**Tenacibaculum maritimum SP9.1 total extracellular products under iron limitation: protein content**

Tenacibaculum maritimum is a Gram-negative, gliding flavobacterium that causes tenacibaculosis, an ulcerative disease of marine fish. Its extracellular products, a mix of secreted proteins and outer membrane vesicles, are considered key virulence factors. Here the serotype O4 strain SP9.1 was grown on cellophane over agar with the iron chelator EDDA to mimic iron starvation in the host. Cells were washed off and removed, and the cell-free, filtered supernatant was precipitated and analysed by label-free proteomics.

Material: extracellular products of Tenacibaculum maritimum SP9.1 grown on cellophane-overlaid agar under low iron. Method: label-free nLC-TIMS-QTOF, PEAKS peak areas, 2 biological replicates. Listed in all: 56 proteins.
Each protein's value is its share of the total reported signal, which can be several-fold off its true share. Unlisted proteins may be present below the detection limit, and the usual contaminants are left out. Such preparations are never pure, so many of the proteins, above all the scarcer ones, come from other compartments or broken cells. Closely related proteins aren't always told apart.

| Id | Description | Share (%) |
| --- | --- | --- |
| A0A5S9RVE7 | Probable lipoprotein | 24 |
| A0A5S9VSM1 | Probable lipoprotein | 18 |
| A0A5S9UT56 | Probable lipoprotein | 7.6 |
| A0A5S9V4P1 | Por_Secre_tail domain-containing protein | 6 |
| A0A5S9U9Y8 | Outer membrane protein OmpA family P60 | 5.9 |
| A0A5S9U114 | Probable lipoprotein. Putative iron-regulated protein | 4.7 |
| A0A5S9VV43 | Probable lipoprotein | 4.5 |
| A0A5S9S4A4 | Adhesin SprB | 3.1 |
| A0A5S9RCB5 | Uncharacterized protein | 2.8 |
| A0A5S9RL24 | Heme binding lipoprotein HmuY-family | 2.6 |
| A0A5S9RF93 | Heme binding lipoprotein HmuY-family | 1.8 |
| A0A5S9U4N8 | Endonuclease containing a C-terminal secretion signal | 1.7 |
| A0A5S9RG48 | Uncharacterized protein | 1.7 |
| A0A5S9VF56 | SusC/RagA family TonB-dependent receptor | 1.4 |
| A0A5S9URL6 | TonB-dependent outer membrane receptor. Probable siderophore-iron transporter | 1.2 |
| A0A5S9UV08 | Uncharacterized protein | 1.1 |
| A0A5S9SWD8 | Probable lipoprotein | 0.85 |
| A0A5S9TDZ3 | Outer membrane protein (OmpH-like) | 0.75 |
| A0A5S9SAF8 | Gliding motility lipoprotein GldJ | 0.71 |
| A0A5S9T7Q9 | OMP_b-brl domain-containing protein | 0.62 |
| A0A5S9T8Z7 | Malate dehydrogenase | 0.59 |
| A0A5S9SQ86 | Uncharacterized protein | 0.58 |
| A0A5S9VVW7 | SusC/RagA family TonB-dependent receptor | 0.54 |
| A0A5S9SBU8 | Probable lipoprotein | 0.52 |
| A0A5S9THM7 | Tenacilysin | 0.45 |
| A0A5S9TTP7 | Probable lipoprotein | 0.42 |
| A0A5S9S8H7 | Probable lipoprotein | 0.38 |
| A0A5S9T299 | Uncharacterized protein | 0.38 |
| A0A5S9UQR2 | Secreted subtilase family protein peptidase S8 | 0.36 |
| A0A5S9SHI5 | Gliding motility lipoprotein GldK | 0.33 |
| A0A5S9TSC3 | Glutamate dehydrogenase | 0.32 |
| A0A5S9RG58 | Probable M14 family carboxypeptidase containing a C-terminal secretion signal | 0.3 |
| A0A5S9RIQ9 | Putative acyl-CoA dehydrogenase | 0.29 |
| A0A5S9WH67 | Uncharacterized protein | 0.29 |
| A0A5S9RTV3 | Uncharacterized protein | 0.26 |
| A0A5S9VGZ0 | SusD/RagB family lipoprotein | 0.26 |
| A0A5S9W5D1 | T9SS protein SprF | 0.24 |
| A0A5S9SZQ7 | Uncharacterized protein | 0.21 |
| A0A5S9SJH3 | Uncharacterized protein | 0.21 |
| A0A5S9SEL6 | Flagellar motor/Chemotaxis (MotB)-related lipoprotein | 0.21 |
| A0A5S9RM35 | Probable lipoprotein | 0.2 |
| A0A5S9URM5 | TonB-dependent outer membrane receptor | 0.2 |
| A0A5S9RRZ0 | Por secretion system protein porV | 0.18 |
| A0A5S9UYS3 | Uncharacterized protein | 0.18 |
| A0A5S9SMJ7 | Gliding motility protein GldN | 0.17 |
| A0A5S9TX10 | Probable lipoprotein | 0.17 |
| A0A5S9RL88 | Lectin/glycoside hydrolase containing a C-terminal secretion signal | 0.13 |
| A0A5S9SV64 | Probable lipoprotein | 0.13 |
| A0A5S9RKK0 | Dihydrolipoyl dehydrogenase | 0.12 |
| A0A5S9USH2 | TonB-dependent outer membrane receptor | 0.1 |
| A0A5S9UDI6 | Uncharacterized protein | 0.1 |
| A0A5S9TBY8 | TonB-dependent outer membrane receptor | 0.094 |
| A0A5S9TP47 | Probable M42 family peptidase | 0.078 |
| A0A5S9RB41 | Glycoside hydrolase family GHnc containing a C-terminal secretion signal | 0.000092 |
| A0A5S9TF02 | Uncharacterized protein | 0.000078 |
| A0A5S9UEE8 | Uncharacterized protein | 0.000018 |

Probable lipoproteins, OmpA-family and OmpH-like outer membrane proteins, the gliding adhesin SprB, HmuY-family heme-binding lipoproteins and SusC/RagA and siderophore-type TonB-dependent receptors dominate the top, which fits a secretome rich in outer membrane material. Proteins with C-terminal type IX secretion signals, tenacilysin and an S8 subtilase are also present. Cytoplasmic enzymes such as malate dehydrogenase and glutamate dehydrogenase appear at low levels, likely from some cell lysis, and only a few dozen of the several hundred identified proteins are quantified here.